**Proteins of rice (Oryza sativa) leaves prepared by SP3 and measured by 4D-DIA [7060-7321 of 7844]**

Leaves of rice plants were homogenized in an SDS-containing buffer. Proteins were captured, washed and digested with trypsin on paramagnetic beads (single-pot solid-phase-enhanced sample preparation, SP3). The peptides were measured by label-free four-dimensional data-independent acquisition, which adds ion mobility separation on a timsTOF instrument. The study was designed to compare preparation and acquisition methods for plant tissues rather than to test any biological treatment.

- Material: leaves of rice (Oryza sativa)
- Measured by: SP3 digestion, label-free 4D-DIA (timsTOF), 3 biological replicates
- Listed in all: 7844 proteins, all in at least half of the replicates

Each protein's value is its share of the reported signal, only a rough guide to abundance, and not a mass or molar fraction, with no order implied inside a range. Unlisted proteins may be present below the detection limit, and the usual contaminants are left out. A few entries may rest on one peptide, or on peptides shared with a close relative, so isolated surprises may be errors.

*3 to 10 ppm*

| gene name | name |
| --- | --- |
| AGO16 | Protein argonaute 16 |
| AGO18 | Protein argonaute 18 |
| B1249D05.24 | Pathogenesis-related protein |
| B1340F09.13 | B1340F09.13 protein |
| BASS4 | Probable sodium/metabolite cotransporter BASS4, chloroplastic |
| BGLU24 | Beta-glucosidase 24 |
| CAM3 | Calmodulin-3 |
| CDKG-2 | Cyclin-dependent kinase G-2 |
| CESA9 | Cellulose synthase A catalytic subunit 9 [UDP-forming] |
| CIPK21 | CBL-interacting protein kinase 21 |
| CKS1 | Cyclin-dependent kinases regulatory subunit 1 |
| CP1 | Cysteine protease 1 |
| CSTLP5 | CMP-sialic acid transporter 5 |
| DGK1 | Diacylglycerol kinase 1 |
| GLU1 | Endoglucanase 9 |
| KSL7 | Ent-cassa-12,15-diene synthase |
| LOC_Os03g51600 | Tubulin alpha chain |
| MET1B | DNA (cytosine-5)-methyltransferase 1B |
| NAL1 | Protein NARROW LEAF 1 |
| OJ1057_D08.26 | ATP-dependent Clp protease ATP-binding subunit ClpX1 (CLPX) |
| OJ1118_G09.113 | Uncharacterized protein |
| OJ1136_A10.104 | Nuclear inhibitor of PP1-like |
| OJ1316_A04.107 | Os07g0647100 protein |
| OJ1323_A06.20 | BAG domain containing protein |
| OJ1705_C03.104-1 | Os08g0375900 protein |
| Os01g0101600 | Nuclear protein-like |
| Os01g0142200 | Os01g0142200 protein |
| Os01g0163600 | Os01g0163600 protein |
| Os01g0168500 | Os01g0168500 protein |
| Os01g0176200 | Glycosyltransferase |
| Os01g0176800 | Os01g0176800 protein |
| Os01g0264700 | Os01g0264700 protein |
| Os01g0358300 | Os01g0358300 protein |
| Os01g0390900 | Os01g0390900 protein |
| Os01g0547000 | Os01g0547000 protein |
| Os01g0589800 | Os01g0589800 protein |
| Os01g0616400 | Zinc finger CCCH domain-containing protein 8 |
| Os01g0621700 | Os01g0621700 protein |
| Os01g0689800 | Cgi67 serine protease-like |
| Os01g0813900 | Os01g0813900 protein |
| Os01g0833500 | Carboxypeptidase |
| Os01g0858500 | Transcription initiation factor TFIID subunit 12 |
| Os01g0864500 | Harpin inducing protein |
| Os01g0875400 | protein-serine/threonine phosphatase |
| Os01g0876400 | Os01g0876400 protein |
| Os01g0923300 | Os01g0923300 protein |
| Os02g0122300 | Eukaryotic translation initiation factor 3 subunit J |
| Os02g0138200 | Os02g0138200 protein |
| Os02g0152500 | Os02g0152500 protein |
| Os02g0157700 | Translation factor GUF1 homolog, chloroplastic |
| Os02g0180700 | Cinnamoyl-CoA reductase |
| Os02g0235000 | Actin-related protein 2/3 complex subunit 3 |
| Os02g0277600 | NADPH:adrenodoxin oxidoreductase, mitochondrial |
| Os02g0509500 | Os02g0509500 protein |
| Os02g0593500 | Phosphate transporter |
| Os02g0638000 | Os02g0638000 protein |
| Os02g0672600 | Probable N(6)-adenosine-methyltransferase MT-A70-like |
| Os02g0723300 | Os02g0723300 protein |
| Os02g0769200 | Os02g0769200 protein |
| Os02g0782100 | Os02g0782100 protein |
| Os02g0794400 | Os02g0794400 protein |
| Os02g0815300 | Os02g0815300 protein |
| Os03g0121700 | Nascent polypeptide associated complex alpha chain |
| Os03g0144800 | Xyloglucan galactosyltransferase KATAMARI1 homolog |
| Os03g0185500 | Os03g0185500 protein |
| Os03g0203000 | Os03g0203000 protein |
| Os03g0219800 | Os03g0219800 protein |
| Os03g0220100 | 3-ketoacyl-CoA synthase |
| Os03g0274800 | Os03g0274800 protein |
| Os03g0297000 | Os03g0297000 protein |
| Os03g0352800 | Acyl carrier protein |
| Os03g0672400 | Os03g0672400 protein |
| Os03g0693600 | Glycosyltransferase |
| Os03g0706900 | RING-HC protein 1 |
| Os03g0729100 | Os03g0729100 protein |
| Os03g0738100 | non-specific serine/threonine protein kinase |
| Os03g0851900 | Os03g0851900 protein |
| Os04g0105400 | Os04g0105400 protein |
| Os04g0107300 | OSJNBb0085F13.12 protein |
| Os04g0282400 | Flowering-promoting factor 1-like protein 4 |
| Os04g0378200 | Os04g0378200 protein |
| Os04g0411400 | OSJNBa0073L04.4 protein |
| Os04g0431100 | GrpE protein homolog |
| Os04g0442200 | Os04g0442200 protein |
| Os04g0470200 | Small nuclear ribonucleoprotein Sm D1 |
| Os04g0476800 | Os04g0476800 protein |
| Os04g0541500 | OSJNBb0103I08.5 protein |
| Os04g0565200 | Glycosyltransferase |
| Os04g0592700 | OSJNBa0009P12.21 protein |
| Os04g0595200 | Os04g0595200 protein |
| Os04g0629100 | Os04g0629100 protein |
| Os04g0652400 | Os04g0652400 protein |
| Os04g0670000 | Reticulon-like protein |
| Os04g0686700 | Os04g0686700 protein |
| Os05g0104100 | Os05g0104100 protein |
| Os05g0109600 | Os05g0109600 protein |
| Os05g0144000 | Os05g0144000 protein |
| Os05g0149200 | Os05g0149200 protein |
| Os05g0200100 | Thioredoxin-like 2, chloroplastic |
| Os05g0247500 | Os05g0247500 protein |
| Os05g0295900 | Os05g0295900 protein |
| Os05g0344200 | Os05g0344200 protein |
| Os05g0427100 | Os05g0427100 protein |
| Os05g0430300 | Os05g0430300 protein |
| Os05g0481600 | NADH dehydrogenase [ubiquinone] 1 alpha subcomplex subunit 1 |
| Os05g0498400 | Os05g0498400 protein |
| Os05g0508700 | Os05g0508700 protein |
| Os05g0540800 | Os05g0540800 protein |
| Os05g0542732 | Os05g0542732 protein |
| Os05g0565500 | Os05g0565500 protein |
| Os06g0104100 | Os06g0104100 protein |
| Os06g0128400 | Os06g0128400 protein |
| Os06g0151100 | Anthranilate N-hydroxycinnamoyl/benzoyltransferase |
| Os06g0182400 | Diadenosine tetraphosphatase and related serine/threonine protein phosphatases-like |
| Os06g0198700 | Os06g0198700 protein |
| Os06g0206000 | Os06g0206000 protein |
| Os06g0218600 | Blue copper protein |
| Os06g0264700 | Acylphosphatase |
| Os06g0275700 | RING-type E3 ubiquitin transferase |
| Os06g0332800 | Bundle sheath defective protein |
| Os06g0484500 | Os06g0484500 protein |
| Os06g0498500 | Noc3p |
| Os06g0530200 | Os06g0530200 protein |
| Os06g0603400 | Os06g0603400 protein |
| Os06g0607100 | Os06g0607100 protein |
| Os06g0608500 | Os06g0608500 protein |
| Os06g0633800 | Os06g0633800 protein |
| Os06g0697600 | AAA-type ATPase-like |
| Os06g0714300 | Auxin-induced protein-like |
| Os07g0103100 | Glutamate receptor |
| Os07g0150500 | Os07g0150500 protein |
| Os07g0200700 | Squalene synthase |
| Os07g0205000 | Os07g0205000 protein |
| Os07g0563300 | B3 domain-containing protein Os07g0563300 |
| Os07g0567000 | Os07g0567000 protein |
| Os07g0616000 | Os07g0616000 protein |
| Os07g0693900 | Os07g0693900 protein |
| Os08g0108300 | Os08g0108300 protein |
| Os08g0133600 | Os08g0133600 protein |
| Os08g0160000 | Os08g0160000 protein |
| Os08g0200500 | Os08g0200500 protein |
| Os08g0328300 | Os08g0328300 protein |
| Os08g0386300 | Os08g0386300 protein |
| Os08g0567200 | Os08g0567200 protein |
| Os09g0115600 | MAP3K protein kinase-like protein |
| Os09g0127700 | Os09g0127700 protein |
| Os09g0311600 | Os09g0311600 protein |
| Os09g0381400 | Os09g0381400 protein |
| Os09g0402100 | DNA binding protein PF1 |
| Os09g0434200 | RING-type E3 ubiquitin transferase |
| Os09g0476100 | Os09g0476100 protein |
| Os09g0480700 | Os09g0480700 protein |
| Os09g0484200 | Os09g0484200 protein |
| Os09g0498600 | Os09g0498600 protein |
| Os09g0510200 | Cilia- and flagella-associated protein 20 |
| Os09g0530800 | Os09g0530800 protein |
| Os09g0531800 | Hexosyltransferase |
| Os09g0551600 | HMGd1 |
| Os10g0185400 | Os10g0185400 protein |
| Os10g0204100 | RING-type E3 ubiquitin transferase |
| Os10g0397200 | Os10g0397200 protein |
| Os10g0471400 | Os10g0471400 protein |
| Os10g0580800 | ATP-dependent Clp protease proteolytic subunit |
| Os11g0102600 | Os11g0102600 protein |
| Os11g0110100 | Os11g0110100 protein |
| Os11g0148700 | Os11g0148700 protein |
| Os11g0222200 | Probable non-inhibitory serpin-Z9 |
| Os11g0227800 | Os11g0227800 protein |
| Os11g0503900 | Sulfotransferase |
| Os11g0528300 | Os11g0528300 protein |
| Os11gRGA10 | NBS-LRR type protein |
| Os12g0144600 | Os12g0144600 protein |
| Os12g0145500 | peptidylprolyl isomerase |
| Os12g0155300 | Os12g0155300 protein |
| Os12g0163300 | Deoxyhypusine hydroxylase-A |
| Os12g0242900 | DNA polymerase alpha subunit B |
| Os12g0438900 | Signal peptidase complex subunit 1 |
| Os12g0529900 | Os12g0529900 protein |
| Os12g0540700 | Os12g0540700 protein |
| OS9 | Protein OS-9 homolog |
| OSJNBa0008J01.25-2 | Uncharacterized protein |
| OSJNBa0013M12.11 | Peroxidase |
| OSJNBa0040D23.4 | Transmembrane protein |
| OSJNBa0064I23.27 | Mediator of RNA polymerase II transcription subunit 25 |
| OSJNBa0083M08.3 | AP complex subunit sigma |
| OSJNBa0088K19.14 | OSJNBa0088K19.14 protein |
| OSJNBb0027B08.17 | Os03g0830401 protein |
| OSJNBb0038F03.9 | OSJNBb0038F03.9 protein |
| OSJNBb0058B20.9 | Dirigent protein |
| OsJ_00607 | NB-ARC domain-containing protein |
| OsJ_01126 | Protein kinase domain-containing protein |
| OsJ_01668 | Glycine-rich domain-containing protein 1 |
| OsJ_02376 | Uncharacterized protein |
| OsJ_02427 | Protein kinase domain-containing protein |
| OsJ_03283 | Starch synthase, chloroplastic/amyloplastic |
| OsJ_03416 | Malic enzyme |
| OsJ_03658 | Peptidase A1 domain-containing protein |
| OsJ_04286 | Dirigent protein |
| OsJ_04408 | Uncharacterized protein |
| OsJ_05702 | AB hydrolase-1 domain-containing protein |
| OsJ_06088 | Transcription factor GTE4 |
| OsJ_06216 | Uncharacterized protein |
| OsJ_08212 | SAM-dependent MTase TRM10-type domain-containing protein |
| OsJ_08323 | AAA+ ATPase domain-containing protein |
| OsJ_08407 | phosphoglycerate mutase (2,3-diphosphoglycerate-dependent) |
| OsJ_09065 | Uncharacterized protein |
| OsJ_09484 | XS domain-containing protein |
| OsJ_09758 | Uncharacterized protein |
| OsJ_10024 | Branched-chain-amino-acid aminotransferase |
| OsJ_10369 | PGG domain-containing protein |
| OsJ_10711 | Uncharacterized protein |
| OsJ_10876 | NAD(P)-binding domain-containing protein |
| OsJ_11039 | Protein DGS1, mitochondrial |
| OsJ_12166 | Plasma membrane ATPase |
| OsJ_12757 | SANT domain-containing protein |
| OsJ_13439 | Sialate O-acetylesterase domain-containing protein |
| OsJ_14561 | OSJNBa0044M19.10 protein |
| OsJ_15049 | Uncharacterized protein |
| OsJ_15297 | DNA-directed RNA polymerase subunit |
| OsJ_16196 | Uncharacterized protein |
| OsJ_16589 | Lunapark domain-containing protein |
| OsJ_16767 | Histone deacetylase interacting domain-containing protein |
| OsJ_16771 | Uncharacterized protein |
| OsJ_18611 | Hexosyltransferase |
| OsJ_19099 | Receptor-like serine/threonine-protein kinase |
| OsJ_19388 | DUF4408 domain-containing protein |
| OsJ_20983 | Uncharacterized protein |
| OsJ_23988 | Fatty acid desaturase domain-containing protein |
| OsJ_24277 | Protein RFT1 homolog |
| OsJ_24348 | Peroxidase |
| OsJ_24809 | Protein TIME FOR COFFEE |
| OsJ_24962 | FRIGIDA-like protein |
| OsJ_25352 | PCI domain-containing protein |
| OsJ_28442 | Uncharacterized protein |
| OsJ_29618 | NF-kappa-B-activating protein C-terminal domain-containing protein |
| OsJ_31248 | PIR2-like helical domain-containing protein |
| OsJ_31918 | Uncharacterized protein |
| OsJ_31954 | Uncharacterized protein |
| OsJ_33209 | C2 domain-containing protein |
| OsJ_34399 | Large ribosomal subunit protein uL4m |
| OsJ_35544 | Methyltransferase type 11 domain-containing protein |
| P0007D08.10-1 | Os08g0109100 protein |
| P0022B05.122 | Os07g0120100 protein |
| P0022F10.19-1 | MDR-like p-glycoprotein-like |
| P0410E03.25-1 | Endonuclease/exonuclease/phosphatase family protein-like |
| P0470D12.138 | Ribosome biogenesis protein NSA2 homolog |
| P0481E12.49-1 | GTP-binding protein GTP1 |
| P0498E12.103 | NAC2 protein-like |
| P0583G08.19-1 | non-specific serine/threonine protein kinase |
| P0585G03.15-1 | Os02g0742000 protein |
| P0622F03.43-1 | Xyloglucan endotransglucosylase/hydrolase |
| P0683E12.22-2 | Os08g0337300 protein |
| P0695H10.13-1 | Transcription initiation factor IIF beta subunit |
| prx56 | Peroxidase |
| Q8H8T8 | Lyncein |
| RDR4 | Probable RNA-dependent RNA polymerase 4 |
| RH10 | DEAD-box ATP-dependent RNA helicase 10 |
| rpoB | DNA-directed RNA polymerase subunit beta |
| SAP16 | Zinc finger AN1 and C2H2 domain-containing stress-associated protein 16 |
| SRP14 | Signal recognition particle 14 kDa protein |
| SSII-1 | Soluble starch synthase 2-1, chloroplastic/amyloplastic |
| WNK1 | Probable serine/threonine-protein kinase WNK1 |